Arabidopsis thaliana SRF3, Protein STRUBBELIG-RECEPTOR FAMILY 3 [Q6R2K3]

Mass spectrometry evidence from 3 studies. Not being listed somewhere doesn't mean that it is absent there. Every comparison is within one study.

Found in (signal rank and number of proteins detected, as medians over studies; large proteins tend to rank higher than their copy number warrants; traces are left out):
  seed | #5400 of 7800 (1 study)

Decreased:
  8-day-old dark-grown seedlings of Arabidopsis thaliana; lon1-1 mutant vs wild type Col-0: 1.9× (n=3)

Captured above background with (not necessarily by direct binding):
  streptavidin pull-downs from roots of Arabidopsis thaliana seedlings fed biotin; CASP1-TurboID vs cytosolic TurboID: quantified only in CASP1-TurboID (n=3)